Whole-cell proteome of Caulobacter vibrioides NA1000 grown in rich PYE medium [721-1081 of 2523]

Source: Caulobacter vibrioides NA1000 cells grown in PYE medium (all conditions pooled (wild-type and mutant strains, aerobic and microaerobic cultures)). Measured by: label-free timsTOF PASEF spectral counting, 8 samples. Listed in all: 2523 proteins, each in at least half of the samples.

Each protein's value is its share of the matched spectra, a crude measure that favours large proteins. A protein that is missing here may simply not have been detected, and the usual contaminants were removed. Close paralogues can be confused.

CA606_05990 (Beta-ketoacyl-ACP synthase III): 0.041%; CA606_16685 (ATP phosphoribosyltransferase regulatory subunit): 0.041%; pgeF (Purine nucleoside phosphorylase): 0.041%; CA606_14240 (Pseudouridine synthase): 0.041%; CA606_06625 (Methyltransferase): 0.041%; CA606_10065 (histidine kinase): 0.04%; B7Z12_17825 (Acetylornithine deacetylase): 0.04%; CA606_12575 (ferredoxin--NADP(+) reductase): 0.04%; gmk (Guanylate kinase): 0.04%; purK (N5-carboxyaminoimidazole ribonucleotide synthase): 0.04%; CA606_07995 (RNA methyltransferase): 0.04%; CA606_01470 (Do family serine endopeptidase): 0.04%; tgt (Queuine tRNA-ribosyltransferase): 0.04%; B7Z12_07270 (Probable transcriptional regulatory protein B7Z12_07270): 0.04%.
CA606_02720 (Methionine synthase): 0.04%, seen in 7 of 8; hfq (RNA-binding protein Hfq): 0.04%; CA606_17385 (UPF0246 protein CA606_17385): 0.04%; CA606_05490 (Aldehyde dehydrogenase): 0.04%; B7Z12_12630 (Dihydroorotate dehydrogenase (quinone)): 0.04%; CA606_05620 (Beta-glucosidase): 0.04%; CA606_14885 (Methyltransferase domain-containing protein): 0.039%; B7Z12_09485 (ATP-dependent helicase HrpB): 0.039%; CA606_19280 (Sensor protein FixL): 0.039%; thiG (Thiazole synthase): 0.039%; CA606_02595 (PLP-dependent aminotransferase family protein): 0.039%; asd (Aspartate-semialdehyde dehydrogenase): 0.039%; B7Z12_02925 (Peptidyl-prolyl cis-trans isomerase): 0.039%; CA606_02840 (Octaprenyl diphosphate synthase): 0.039%.
CA606_19760 (M61 family peptidase): 0.039%; pdxH (Pyridoxine/pyridoxamine 5'-phosphate oxidase): 0.039%; CA606_14560 (Outer membrane beta-barrel protein): 0.039%; CA606_13870 (ABC transporter ATP-binding protein): 0.039%; B7Z12_15930 (Aminotransferase): 0.039%; B7Z12_04685 (pyridoxal kinase): 0.039%; CA606_14075 (Dicarboxylate/amino acid:cation symporter): 0.039%; ilvN (Acetolactate synthase small subunit): 0.039%; nuoN (NADH-quinone oxidoreductase subunit N): 0.039%; purD (Phosphoribosylamine--glycine ligase): 0.039%; B7Z12_13140 (TetR family transcriptional regulator): 0.039%; CA606_08640 (Uncharacterized protein): 0.039%; B7Z12_17165 (ETC complex I subunit): 0.039%; trmFO (Methylenetetrahydrofolate--tRNA-(uracil-5-)-methyltransferase TrmFO): 0.038%.
CA606_12905 (ABC transporter): 0.038%; CA606_15900 (DUF1223 domain-containing protein): 0.038%; B7Z12_10810 (TonB-dependent receptor): 0.038%; CA606_00895 (DNA starvation/stationary phase protection protein): 0.038%; infA (Translation initiation factor IF-1): 0.038%; CA606_05090 (ABC transporter ATP-binding protein): 0.038%; CA606_08205 (TonB-dependent receptor): 0.038%; CA606_12705 (ExbD/TolR family protein): 0.038%; ggt (Glutathione hydrolase proenzyme): 0.038%; CA606_04170 (peptidylprolyl isomerase): 0.038%; plsX (Phosphate acyltransferase): 0.038%; B7Z12_00900 (Class I SAM-dependent methyltransferase): 0.038%; W8VKE3 (Glucoamylase): 0.038%; pth (Peptidyl-tRNA hydrolase): 0.038%.
CA606_14140 (Polyhydroxyalkanoate depolymerase): 0.038%; B7Z12_09310 (Cell division protein FtsQ): 0.038%; murG (UDP-N-acetylglucosamine--N-acetylmuramyl-(pentapeptide) pyrophosphoryl-undecaprenol N-acetylglucosamine transferase): 0.038%; nadC (Probable nicotinate-nucleotide pyrophosphorylase [carboxylating]): 0.037%; CA606_05340 (DsbA family protein): 0.037%; CA606_07840 (aldehyde dehydrogenase (NAD(+))): 0.037%; B7Z12_10990 (Pirin family protein): 0.037%; CA606_02515 (histidine kinase): 0.037%; nadA (Quinolinate synthase): 0.037%; B7Z12_11810 (Oxidoreductase): 0.037%; CA606_04265 (Arginine N-succinyltransferase): 0.037%; CA606_08005 (Amino acid permease): 0.037%; leuC (3-isopropylmalate dehydratase large subunit): 0.037%; panC (Pantothenate synthetase): 0.037%.
B7Z12_15080 (D-xylose 1-dehydrogenase): 0.037%; B7Z12_07650 (ABC transporter ATP-binding protein): 0.037%; B7Z12_09495 (MBL fold metallo-hydrolase): 0.037%; B7Z12_05320 (DUF885 domain-containing protein): 0.037%; CA606_14265 (TonB-dependent receptor): 0.037%; B7Z12_13040 (LysR family transcriptional regulator): 0.036%; kduI (4-deoxy-L-threo-5-hexosulose-uronate ketol-isomerase): 0.036%; CA606_00035 (Alcohol dehydrogenase): 0.036%; moaB (Molybdenum cofactor biosynthesis protein B): 0.036%; CA606_08170 (Nucleotidyltransferase): 0.036%; CA606_19595 (TetR/AcrR family transcriptional regulator): 0.036%; pcm (Protein-L-isoaspartate O-methyltransferase): 0.036%; dapD (2,3,4,5-tetrahydropyridine-2,6-dicarboxylate N-succinyltransferase): 0.036%; argE (Acetylornithine deacetylase): 0.036%.
CA606_01155 (Proline hydroxylase): 0.036%; CA606_10675 (Formimidoylglutamate deiminase): 0.036%; CA606_02910 (Stringent starvation protein B): 0.036%; cpaF (CpaF): 0.036%; cyoB (Cytochrome o ubiquinol oxidase subunit I): 0.036%; CA606_13430 (Glycosyltransferase family 9 protein): 0.036%; B7Z12_06505 (Accessory factor UbiK family protein): 0.036%; CA606_14895 (Heparinase): 0.036%; B7Z12_11255 (Secreted protein): 0.036%; rpmD (Large ribosomal subunit protein uL30): 0.036%; B7Z12_02270 (Aminotransferase DegT): 0.035%; ubiE (Ubiquinone/menaquinone biosynthesis C-methyltransferase UbiE): 0.035%; pip (Proline iminopeptidase): 0.035%; msrB (Peptide methionine sulfoxide reductase MsrB): 0.035%.
CA606_06815 (Uncharacterized protein): 0.035%; ftsE (Cell division ATP-binding protein FtsE): 0.035%; CA606_08470 (diguanylate cyclase): 0.035%; mnmG (tRNA uridine 5-carboxymethylaminomethyl modification enzyme MnmG): 0.035%; CA606_18755 (Aspartate aminotransferase family protein): 0.035%; CA606_16545 (Double-strand break repair protein AddB): 0.035%; plsY (Glycerol-3-phosphate acyltransferase): 0.035%; CA606_13225 (Acyl-CoA synthetase): 0.035%; mlaD (Outer membrane lipid asymmetry maintenance protein MlaD): 0.035%; CA606_06820 (Protein-L-isoaspartate O-methyltransferase): 0.035%; CA606_06065 (Class I SAM-dependent methyltransferase): 0.035%; rpmI (Large ribosomal subunit protein bL35): 0.035%; htpX (Protease HtpX homolog): 0.035%; rpsO (Small ribosomal subunit protein uS15): 0.035%.
uvrC (UvrABC system protein C): 0.035%; CA606_13595 (Crotonase/enoyl-CoA hydratase family protein): 0.034%; CA606_04100 (NADP-dependent oxidoreductase): 0.034%; CA606_14675 (Protein SirB1 N-terminal domain-containing protein): 0.034%; B7Z12_12865 (Putative pyruvate, phosphate dikinase regulatory protein): 0.034%; B7Z12_02805 (ABC transporter ATP-binding protein): 0.034%; B7Z12_14440 (Carboxypeptidase Q): 0.034%; CA606_19495 (1,4-beta-D-glucan glucohydrolase): 0.034%; astB (N-succinylarginine dihydrolase): 0.034%; B7Z12_01415 (Glutathione hydrolase proenzyme): 0.034%; cadA (Cadmium-translocating P-type ATPase): 0.034%; sufD (Fe-S cluster assembly protein SufD): 0.034%; CA606_03735 (PQQ-dependent sugar dehydrogenase): 0.034%; hemF (Oxygen-dependent coproporphyrinogen-III oxidase): 0.034%.
CA606_16525 (Dihydrofolate synthase/folylpolyglutamate synthase): 0.034%; CA606_07535 (ABC transporter ATP-binding protein): 0.034%; hslV (ATP-dependent protease subunit HslV): 0.034%; CA606_09685 (Methylmalonyl-CoA mutase): 0.034%; CA606_17900 (Dienelactone hydrolase family protein): 0.034%; flaA2 (FLAA2 protein): 0.034%; hutI (Imidazolonepropionase): 0.034%; CA606_17335 (3-methylmercaptopropionyl-CoA dehydrogenase): 0.033%; B7Z12_06115 (Acyl-CoA dehydrogenase): 0.033%; B7Z12_11525 (Exodeoxyribonuclease III): 0.033%; ubiB (2-polyprenylphenol 6-hydroxylase): 0.033%; B7Z12_03695 (Peptidase M28): 0.033%; CA606_16855 (Ferritin-like domain-containing protein): 0.033%; B7Z12_01175 (DUF883 domain-containing protein): 0.033%.
hrcA (Heat-inducible transcription repressor HrcA): 0.033%; CA606_08945 (GcrA cell cycle regulator): 0.033%; CA606_04790 (Ppx/GppA family phosphatase): 0.033%; CA606_05955 (Uncharacterized protein): 0.033%; CA606_02955 (HAD family phosphatase): 0.033%; B7Z12_06560 (FAD-dependent oxidoreductase): 0.033%; CA606_02390 (protein O-GlcNAc transferase): 0.033%; CA606_05995 (Cystine ABC transporter substrate-binding protein): 0.033%; CA606_03190 (Endoglucanase): 0.033%; astD (N-succinylglutamate 5-semialdehyde dehydrogenase): 0.033%; B7Z12_14115 (Response regulator): 0.033%; B7Z12_02990 (DNA 3'-5' helicase): 0.033%; hisA (1-(5-phosphoribosyl)-5-[(5-phosphoribosylamino)methylideneamino] imidazole-4-carboxamide isomerase): 0.033%; CA606_05690 (histidine kinase): 0.033%.
hisN (Histidinol-phosphatase): 0.033%; B7Z12_11075 (8-oxo-dGTP diphosphatase): 0.033%; purS (Phosphoribosylformylglycinamidine synthase subunit PurS): 0.033%; cysD (Sulfate adenylyltransferase subunit 2): 0.033%; cysE (Serine acetyltransferase): 0.033%; CA606_06070 (Cysteine synthase A): 0.032%; CA606_01140 (TldD/PmbA family protein): 0.032%; B7Z12_14855 (Lipid A biosynthesis acyltransferase): 0.032%; recJ (Single-stranded-DNA-specific exonuclease RecJ): 0.032%; CA606_05035 (NADH-quinone oxidoreductase subunit M): 0.032%; CA606_16555 (Aminoglycoside phosphotransferase): 0.032%; B7Z12_15885 (TonB-dependent receptor): 0.032%; ilvD (Dihydroxy-acid dehydratase): 0.032%; glyQ (Glycine--tRNA ligase alpha subunit): 0.032%.
B7Z12_05185 (SCO family protein): 0.032%; CA606_13580 (Thioesterase): 0.032%; CA606_15715 (M3 family peptidase): 0.032%; CA606_07445 (histidine kinase): 0.032%; phnE (Phosphonate ABC transporter, permease protein PhnE): 0.032%; B7Z12_13165 (Hpt domain-containing protein): 0.032%; B7Z12_04755 (Nucleoid-associated protein B7Z12_04755): 0.032%; B7Z12_12435 (UPF0335 protein B7Z12_12435): 0.032%; B7Z12_01945 (DUF2336 domain-containing protein): 0.032%; B7Z12_14595 (Fatty acid--CoA ligase): 0.032%; CA606_19830 (Flagellum-specific ATP synthase): 0.032%; CA606_08135 (CDP-alcohol phosphatidyltransferase family protein): 0.032%; CA606_17390 (D-xylose 1-dehydrogenase): 0.032%; tolQ (Protein TolQ): 0.032%.
fabA (3-hydroxydecanoyl-[acyl-carrier-protein] dehydratase): 0.032%; CA606_15445 (Chromosome partitioning protein ParA): 0.032%; bioF (8-amino-7-ketopelargonate synthase): 0.032%; CA606_11805 (ATP-dependent helicase): 0.032%; potA (Spermidine/putrescine import ATP-binding protein PotA): 0.032%; serB (Phosphoserine phosphatase): 0.031%; CA606_13945 (histidine kinase): 0.031%; glpK (Glycerol kinase): 0.031%; phoB (Phosphate regulon transcriptional regulatory protein PhoB): 0.031%; nrdR (Transcriptional repressor NrdR): 0.031%; CA606_16570 (Cell division protein ZapE): 0.031%; B7Z12_09035 (Acyl-CoA dehydrogenase): 0.031%; CA606_07700 (CbbBc protein): 0.031%; B7Z12_03165 (aminomethyltransferase): 0.031%.
CA606_05595 (ABC transporter permease): 0.031%; cheR (Chemotaxis protein methyltransferase): 0.031%; CA606_03400 (NADP-dependent oxidoreductase): 0.031%; proA (Gamma-glutamyl phosphate reductase): 0.031%; CA606_08675 (Disulfide bond formation protein B): 0.031%; xth (Exodeoxyribonuclease III): 0.031%; arsH (NADPH-dependent FMN reductase ArsH): 0.031%; B7Z12_13450 (Biopolymer transporter ExbD): 0.031%; CA606_13965 (PAS domain-containing protein): 0.031%; trmB (tRNA (guanine-N(7)-)-methyltransferase): 0.031%; thyA (Thymidylate synthase): 0.031%; B7Z12_00970 (TetR family transcriptional regulator): 0.031%; CA606_09135 (Methyl-accepting chemotaxis protein): 0.031%; ftsY (Signal recognition particle receptor FtsY): 0.031%.
B7Z12_08530 (YicC family protein): 0.031%; B7Z12_03470 (N-carbamoylputrescine amidase): 0.031%; CA606_02095 (NAD(P)/FAD-dependent oxidoreductase): 0.031%; gpsA (Glycerol-3-phosphate dehydrogenase): 0.031%; B7Z12_05740 (Uncharacterized protein): 0.031%; CA606_02600 (Peptidase M15): 0.031%; CA606_01590 (Cell division ATP-binding protein FtsE): 0.03%; CA606_06105 (Dihydroxy-acid dehydratase): 0.03%; thiL (Thiamine-monophosphate kinase): 0.03%; B7Z12_13000 (Uncharacterized protein): 0.03%; rfbC (dTDP-4-dehydrorhamnose 3,5-epimerase): 0.03%; CA606_14630 (Serine protease): 0.03%; CA606_01915 (TetR/AcrR family transcriptional regulator): 0.03%; B7Z12_14605 (23S rRNA (Guanosine(2251)-2'-O)-methyltransferase RlmB): 0.03%.
B7Z12_09110 (Endoribonuclease L-PSP/chorismate mutase-like domain-containing protein): 0.03%; CA606_11500 (MBL fold metallo-hydrolase): 0.03%; fbp (Fructose-1,6-bisphosphatase class 1): 0.03%; tsaD (tRNA N6-adenosine threonylcarbamoyltransferase): 0.03%; B7Z12_06175 (Glutamine synthetase): 0.03%; hisB (Imidazoleglycerol-phosphate dehydratase): 0.03%; CA606_06650 (NAD(P)/FAD-dependent oxidoreductase): 0.03%; CA606_06790 (Amidase): 0.03%; pcaF (3-oxoadipyl-CoA thiolase): 0.03%; CA606_02345 (TonB-dependent receptor): 0.03%; CA606_00520 (Cytochrome c family protein): 0.03%; B7Z12_07070 (DUF3052 domain-containing protein): 0.03%; ihfB (Integration host factor subunit beta): 0.03%; CA606_15795 (S9 family peptidase): 0.03%.
B7Z12_10970 (NAD(P)/FAD-dependent oxidoreductase): 0.03%; CA606_11790 (Amidohydrolase): 0.03%; CA606_04250 (Translocation and assembly module subunit TamA): 0.03%; B7Z12_07225 (S1/P1 Nuclease): 0.029%; ccmI (C-type cytochrome biogenesis protein CcmI): 0.029%; CA606_11370 (ABC transporter ATP-binding protein): 0.029%; CA606_13030 (ABC transporter permease): 0.029%; B7Z12_11225 (Short chain dehydrogenase): 0.029%; pal (Peptidoglycan-associated lipoprotein): 0.029%; B7Z12_17140 (DUF2336 domain-containing protein): 0.029%; B7Z12_07580 (Acyl-CoA dehydrogenase): 0.029%; CA606_01435 (DNA-binding response regulator): 0.029%; metXA (Homoserine O-acetyltransferase): 0.029%; CA606_13105 (Oligoendopeptidase F): 0.029%.
CA606_12110 (Malate synthase): 0.029%; CA606_09020 (Low-complexity protein): 0.029%; cmk (Cytidylate kinase): 0.029%; nusB (Transcription antitermination protein NusB): 0.029%; trpD (Anthranilate phosphoribosyltransferase): 0.029%; purC (Phosphoribosylaminoimidazole-succinocarboxamide synthase): 0.029%; CA606_02105 (N-acetylmuramoyl-L-alanine amidase): 0.029%; CA606_12920 (PBP1A family penicillin-binding protein): 0.029%; hisF (Imidazole glycerol phosphate synthase subunit HisF): 0.029%; CA606_19405 (Acetyl-CoA C-acyltransferase): 0.029%; B7Z12_01160 (Formyl-CoA transferase): 0.029%; recQ (DNA helicase RecQ): 0.029%; CA606_17510 (Tat pathway signal sequence domain protein): 0.028%; B7Z12_08280 (DUF403 domain-containing protein): 0.028%.
B7Z12_09200 (LacI family transcriptional regulator): 0.028%; CA606_08165 (GTP--adenosylcobinamide-phosphate guanylyltransferase): 0.028%; cpaE (CpaE): 0.028%; B7Z12_00330 (Dehydrogenase): 0.028%; CA606_13770 (Nitroreductase): 0.028%; rfbB (dTDP-glucose 4,6-dehydratase): 0.028%; CA606_09025 (Pentapeptide repeat-containing protein): 0.028%; B7Z12_06215 (Cell envelope protein SmpA): 0.028%; kduD (2-dehydro-3-deoxy-D-gluconate 5-dehydrogenase): 0.028%; B7Z12_04395 (Guanine deaminase): 0.028%; recF (DNA replication and repair protein RecF): 0.028%; CA606_15495 (DNA-binding response regulator): 0.028%; dxr (1-deoxy-D-xylulose 5-phosphate reductoisomerase): 0.028%; B7Z12_04270 (Acyloxyacyl hydrolase): 0.028%.
CA606_15785 (GNAT family N-acetyltransferase): 0.028%; CA606_14200 (histidine kinase): 0.028%; trkD (Probable potassium transport system protein Kup): 0.028%; pccB (Propionyl-CoA carboxylase beta chain): 0.028%; B7Z12_09590 (Peptidoglycan-binding protein): 0.028%; CA606_11910 (NAD(P)/FAD-dependent oxidoreductase): 0.028%; metF (Methylenetetrahydrofolate reductase): 0.028%; ccmE (Cytochrome c-type biogenesis protein CcmE): 0.028%; CA606_05750 (Glutathione peroxidase): 0.028%; ispH (4-hydroxy-3-methylbut-2-enyl diphosphate reductase): 0.028%; CA606_13020 (COQ9 family protein): 0.028%; CA606_14295 (Thiol:disulfide interchange protein): 0.028%; pdxJ (Pyridoxine 5'-phosphate synthase): 0.028%; CA606_11100 (GntR family transcriptional regulator): 0.028%.
Q6AWZ2 (Molybdopterin molybdenumtransferase): 0.028%; CA606_01185 (FadR family transcriptional regulator): 0.028%; CA606_04775 (histidine kinase): 0.027%; CA606_08795 (YdcF family protein): 0.027%; CA606_05155 (PDZ domain-containing protein): 0.027%; B7Z12_14445 (D-alanine--D-alanine ligase): 0.027%; CA606_09630 (Glutathionylspermidine synthase pre-ATP-grasp-like domain-containing protein): 0.027%; CA606_02445 (chorismate mutase): 0.027%; rpmG (Large ribosomal subunit protein bL33): 0.027%; B7Z12_05860 (D-cysteine desulfhydrase): 0.027%; CA606_08395 (Methyltransferase domain-containing protein): 0.027%; CA606_19100 (2,4-dienoyl-CoA reductase): 0.027%; B7Z12_19345 (Methionine synthase): 0.027%; CA606_05345 (M48 family peptidase): 0.027%.
CA606_17050 (Alpha/beta hydrolase): 0.027%; CA606_00585 (Thioredoxin reductase): 0.027%; B7Z12_01330 (Transcriptional regulator): 0.027%; CA606_03345 (TonB-dependent receptor): 0.027%; xseA (Exodeoxyribonuclease 7 large subunit): 0.027%; B7Z12_05790 (peptidylprolyl isomerase): 0.027%; tpiA (Triosephosphate isomerase): 0.027%; CA606_13505 (Uncharacterized protein): 0.027%; B7Z12_03115 (TetR family transcriptional regulator): 0.027%; CA606_08325 (Glutathione S-transferase): 0.027%; CA606_08800 (1-acyl-sn-glycerol-3-phosphate acyltransferase): 0.027%; B7Z12_17715 (DNA-binding protein): 0.027%; ribH (6,7-dimethyl-8-ribityllumazine synthase): 0.027%; CA606_09895 (rRNA methyltransferase): 0.027%.
B7Z12_03720 (HxlR family transcriptional regulator): 0.027%; B7Z12_15440 (Acyl-[acyl-carrier-protein]--UDP-N-acetylglucosamine O-acyltransferase): 0.027%; hisH (Imidazole glycerol phosphate synthase subunit HisH): 0.027%; grxD (Glutaredoxin): 0.027%; pyrF (Orotidine 5'-phosphate decarboxylase): 0.027%; CA606_11710 (Articulin): 0.027%; CA606_04805 (Chromosomal replication initiator DnaA): 0.027%; CA606_15425 (Uncharacterized protein): 0.026%; B7Z12_06950 (CoA ester lyase): 0.026%; murI (Glutamate racemase): 0.026%; CA606_11570 (Diguanylate phosphodiesterase): 0.026%; Q6AWZ4 (mannose-1-phosphate guanylyltransferase): 0.026%; CA606_06235 (Phosphoesterase): 0.026%; B7Z12_12835 (Carboxymethylenebutenolidase): 0.026%.
dnaQ (DNA polymerase III subunit epsilon): 0.026%; CA606_04370 (LacI family transcriptional regulator): 0.026%; B7Z12_15030 (Methyltransferase): 0.026%; CA606_05700 (histidine kinase): 0.026%; CA606_08970 (Two-component system response regulator): 0.026%; B7Z12_00775 (DUF2939 domain-containing protein): 0.026%; CA606_08810 (DUF2125 domain-containing protein): 0.026%; B7Z12_13435 (Disulfide bond formation protein DsbA): 0.026%; aroQ (3-dehydroquinate dehydratase): 0.026%; CA606_08670 (DedA family protein): 0.026%; CA606_13380 (MBL fold metallo-hydrolase): 0.026%; B7Z12_11335 (Short chain dehydrogenase): 0.026%; CA606_07960 (Lytic transglycosylase domain-containing protein): 0.026%; B7Z12_02765 (DUF465 domain-containing protein): 0.026%.
dapE (Succinyl-diaminopimelate desuccinylase): 0.026%; CA606_13405 (Feruloyl-CoA synthase): 0.026%; CA606_03240 (Acyl-CoA dehydrogenase): 0.026%; CA606_08250 (LacI family transcriptional regulator): 0.026%; CA606_05970 (NAD regulator): 0.026%; CA606_01005 (Flagellin modification protein FlmC): 0.026%; CA606_17350 (Threonylcarbamoyl-AMP synthase): 0.026%; B7Z12_01760 (Malate dehydrogenase): 0.026%; fmt (Methionyl-tRNA formyltransferase): 0.026%; CA606_13865 (Protein tyrosine phosphatase): 0.025%; CA606_04350 (TonB-dependent receptor): 0.025%.